**Gallus gallus SLC4A1 (Anion exchange protein)**

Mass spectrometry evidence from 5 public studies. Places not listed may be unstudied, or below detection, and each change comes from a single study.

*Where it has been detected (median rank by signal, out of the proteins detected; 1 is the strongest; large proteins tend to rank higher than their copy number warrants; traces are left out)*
  breast muscle | #230 of 400 (1 study)
  liver | #980 of 5300 (1 study)
  brain | #2300 of 6300 (1 study)
  bursa of Fabricius (Gallus gallus with Reticuloendotheliosis virus) | #3600 of 5600 (1 study)

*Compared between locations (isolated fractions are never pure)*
  Gallus gallus embryo cells; migrasomes (collagen) vs cell body: 4.1× higher (n=3)
  Gallus gallus embryo cells; migrasomes (trypsin) vs cell body: 2.9× higher (n=2)